Mus musculus Mindy2, Ubiquitin carboxyl-terminal hydrolase MINDY-2

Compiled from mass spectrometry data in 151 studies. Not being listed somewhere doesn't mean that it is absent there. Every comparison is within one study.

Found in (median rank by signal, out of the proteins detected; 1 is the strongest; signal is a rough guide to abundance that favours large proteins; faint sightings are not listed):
• cerebellum; rank 1800 of 5700 (8 studies, middle half 1500 to 2000)
• mast cells; rank 2000 of 6600 (1 study)
• peritoneal mast cells; rank 1800 of 4700 (1 study)
• nucleus pulposus; rank 1800 of 4300 (1 study)
• sciatic nerve; rank 2300 of 6400 (5 studies, 1700 to 3800)
• midbrain; rank 2100 of 5100 (1 study)
• cortex; rank 2600 of 6700 (1 study)
• blood myeloid cells; rank 2600 of 6000 (1 study)
• primary neurons; rank 3200 of 9200 (1 study)
• peripheral nerve; rank 1900 of 2900 (1 study)
• brain endothelial cells; rank 2300 of 4300 (1 study)
• naive CD4+ T cells; rank 2400 of 4500 (1 study)
• cultured microglia; rank 3000 of 7000 (1 study)
• thalamus; rank 3400 of 8800 (1 study)
• kidney tubules; rank 2900 of 6100 (2 studies, 2800 to 3000)
• retina; rank 2500 of 4500 (7 studies, 1400 to 3200)
• microglia; rank 3000 of 6300 (7 studies, 2500 to 3900)
• glomeruli; rank 3800 of 9700 (1 study)
• corpus callosum; rank 2600 of 4500 (1 study)
• hippocampus; rank 2800 of 5200 (13 studies, middle half 2600 to 3300)
• pancreatic islets; rank 3400 of 7200 (4 studies, 3200 to 3600)
• inhibitory forebrain neurons; rank 2500 of 3800 (1 study)
• brown adipose tissue; rank 3100 of 6000 (5 studies, 2600 to 4400)
• astrocytes; rank 3400 of 6800 (2 studies, 2100 to 4700)
• cortical neurons; rank 3400 of 6900 (1 study)
• striatum; rank 3200 of 6100 (6 studies, 1000 to 4400)
• lung neutrophils; rank 2700 of 4200 (1 study)
• prefrontal cortex; rank 3300 of 6300 (2 studies)
• brain; rank 3400 of 6700 (20 studies, middle half 2600 to 4000)
• lung; rank 3500 of 6800 (10 studies, middle half 2700 to 4300)
• forebrain; rank 3700 of 7600 (1 study)
• lung tumor; rank 3200 of 5500 (1 study)
• BV-2 cells; rank 3700 of 7100 (2 studies, 2600 to 4800)
• spinal cord macrophages; rank 4000 of 8400 (1 study)
• cancer-associated fibroblasts; rank 3300 of 5500 (1 study)
• splenic red pulp macrophages; rank 3600 of 6400 (1 study)
• hypothalamus; rank 3700 of 6700 (4 studies, 2900 to 4800)
• kidney; rank 3500 of 5900 (8 studies, middle half 3200 to 4500)
• neural retina; rank 3300 of 5300 (1 study)
• B cells; rank 3800 of 6800 (2 studies, 3200 to 4300)
• peritoneal exudate cells; rank 3200 of 4700 (1 study)
• dentate gyrus; rank 3200 of 4700 (1 study)
• peritoneal macrophages; rank 3900 of 6800 (1 study)
• gonadal adipose tissue; rank 3700 of 6400 (1 study)
• bone marrow-derived macrophages; rank 3900 of 7100 (4 studies, 3100 to 5200)
• left atrium; rank 3500 of 5500 (1 study)
• gonadal white adipocytes; rank 4200 of 7600 (1 study)
• visceral adipose tissue; rank 3800 of 6400 (2 studies, 2700 to 5000)
• right atrium; rank 3600 of 5500 (2 studies)
• preosteoclasts; rank 3600 of 5600 (1 study)
• cerebral cortex; rank 4000 of 6900 (6 studies, 2900 to 4300)
• heart; rank 3700 of 5700 (2 studies, 2500 to 4900)
• dorsal root ganglion; rank 4600 of 8800 (2 studies, 4300 to 5000)
• subcutaneous white adipose tissue; rank 3900 of 6100 (3 studies, 3000 to 5600)
• MIN6 cells; rank 4600 of 8300 (1 study)
• liver sinusoidal endothelial cells; rank 4000 of 6500 (1 study)
• nucleus accumbens; rank 3700 of 5400 (1 study)
• IMG microglial cells; rank 4500 of 8100 (1 study)
• ML-1 cells; rank 4300 of 7000 (1 study)
• CD4+ T cells; rank 4600 of 7500 (2 studies, 4500 to 4600)
• adipose tissue; rank 4300 of 6500 (1 study)
• diaphragm; rank 4100 of 6100 (1 study)
• paw skin; rank 4400 of 6900 (2 studies, 4300 to 4600)
• subcutaneous adipose tissue; rank 5100 of 8700 (1 study)
• spinal cord stem cell cultures; rank 4800 of 7700 (1 study)
• spleen; rank 4700 of 7200 (2 studies, 4200 to 5300)
• stomach; rank 5000 of 7400 (2 studies)
• liver; rank 5900 of 8900 (3 studies, 2500 to 6000)
• kidney glomerulus; rank 6000 of 8800 (1 study)

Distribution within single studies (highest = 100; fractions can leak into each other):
• cultured microglia 100, microglia 99, BV-2 cells 30
• cerebellum 100, cerebral cortex 45, hippocampus 39
• brain 100, kidney 76, liver 41
• sciatic nerve 100, dorsal root ganglion 42, paw skin 36, dorsal spinal cord 36
• cerebellum 100, striatum 58, tectum 54, septum 53, down to frontal cortex 38

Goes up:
• B cells purified from lymph nodes of adult C57BL/6 mice; anti-CD40 (40 h) vs naive: 1.7× (n=3)
• primary CD4+ T cells from mice transduced with a Foxk1 vector vs primary CD4+ T cells from mice transduced with an empty vector; FOXK1 overexpression vs empty vector, both activated with CD3/CD28 for 48 h: 1.7× (n=4)
• immortalized bone-marrow-derived macrophages from mice; Pam3CSK4 priming then transfected Kdo2-lipid A vs untreated: quantified only in Primed + Kdo2 (n=3)
• kidney of C57BL/6J mice; 4 weeks vs 1 week of age: 1.5× (n=10)
• back skin of adult mice; imiquimod with vehicle gel vs vehicle gel only: 2.9× (n=6)
• subcutaneous white adipose tissue of male C57BL/6J mice; cold (5 °C) vs thermoneutral (30 °C), 3 weeks: 1.6× (n=5)

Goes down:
• primary B cells from mouse lymph nodes, activated in culture; LPS + IL-4 stimulation vs naive: 3.5× (n=3)
• B cells purified from lymph nodes of adult C57BL/6 mice; anti-IgM + anti-CD40 (40 h) vs naive: 1.6× (n=3)
• primary CD4+ T cells from mice transduced with an empty vector; CD3/CD28 activation for 24 h vs non-stimulated, empty vector: 2.8× (n=4)
• primary CD4+ T cells from mice transduced with an empty vector; CD3/CD28 activation for 48 h vs non-stimulated, empty vector: 2.7× (n=4)
• primary cortical neurons cultured from E16.5 C57BL/6 mouse embryos; NMDA-induced chemical LTD vs untreated: 1.4× (n=4)
• in vitro activated cytotoxic T lymphocytes from mouse, maintained in IL-2; Usp30 knockout vs wild type, IL-2 maintained: 2.5× (n=4)
• in vitro activated cytotoxic T lymphocytes from mouse, maintained in IL-2; Usp30 knockout vs wild type, both restimulated with anti-CD3 for 4.5 h: 3.5× (n=4)
• in vitro activated cytotoxic T lymphocytes from mouse, maintained in IL-2; Usp30 knockout vs wild type, both restimulated with anti-CD3 for 4.5 h plus cycloheximide: 3.8× (n=4)
• NP-40 soluble fraction of left ventricles of 14-17 week old mice; Rbm20 P635L knock-in vs wild type: 1.6× (n=6)
• NP-40 soluble fraction of left ventricles of 14-17 week old mice; Rbm20 R636Q knock-in vs wild type: 1.7× (n=6)
• kidney of mice with hepatocyte-specific Uox deletion and control mice; liver-specific Uox knockout vs control: 1.6× (n=6)
• lung tissue of mice; bleomycin-induced fibrosis at day 28 vs healthy day 0: 1.5× (n=4)
• lung of adult C57BL/6J mice; bleomycin (21 days) vs PBS, in wild type: 1.3× (n=3)
• primary hepatocytes isolated from liver of adult male C57BL/6NTac mice and 2D-cultured vs liver of adult male C57BL/6NTac mice; 24 h 2D culture of primary hepatocytes vs whole liver: quantified only in Liver (n=8)
• back skin of adult mice; cligosiban vs vehicle gel, both with imiquimod: 3.1× (n=6)

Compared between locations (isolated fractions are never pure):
• Mus musculus; cerebellum vs frontal cortex: 2.2× higher (n=8)
• Mus musculus; kidney vs brain: 1.3× lower (n=2)
• Mus musculus; liver vs brain: 2.5× lower (n=2)
• Mus musculus; sorted mast cells vs total peritoneal exudate cells: 4.8× higher (n=6)

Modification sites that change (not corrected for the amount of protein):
• S21 phosphorylation (Q6PDI6): mouse 3T3-L1 adipocytes differentiated in culture; chronic insulin vs untreated, both insulin-stimulated: 1.8× higher (n=4)
• S21 phosphorylation (Q6PDI6): mouse 3T3-L1 adipocytes differentiated in culture; dexamethasone vs untreated, both unstimulated: 1.6× lower (n=4)
• S4 phosphorylation (Q6PDI6): mouse 3T3-L1 adipocytes differentiated in culture; chronic insulin vs untreated, both insulin-stimulated: 1.8× higher (n=4)
• S4 phosphorylation (Q6PDI6): mouse 3T3-L1 adipocytes differentiated in culture; dexamethasone vs untreated, both unstimulated: 1.6× lower (n=4)
• S577 phosphorylation (Q6PDI6): cultured hippocampal neurons from mouse embryos (DIV21); high KCl (56 mM, 5 min) vs low KCl (5.6 mM, 5 min): 2.4× higher (n=4)
• S7 phosphorylation (Q6PDI6): mouse 3T3-L1 adipocytes differentiated in culture; insulin (100 nM, 10 min) vs no insulin, in control cells: 3.8× higher (n=6)
• S7 phosphorylation (Q6PDI6): mouse 3T3-L1 adipocytes differentiated in culture; insulin (100 nM, 10 min) vs no insulin, in MPQ-treated cells: 5.4× higher (n=4)
• S7 phosphorylation (Q6PDI6): mouse 3T3-L1 adipocytes differentiated in culture; chronic insulin vs untreated, both insulin-stimulated: 1.9× lower (n=4)
• S7 phosphorylation (Q6PDI6): mouse 3T3-L1 adipocytes differentiated in culture; dexamethasone vs untreated, both insulin-stimulated: 1.7× lower (n=4); this study has 2 more such comparisons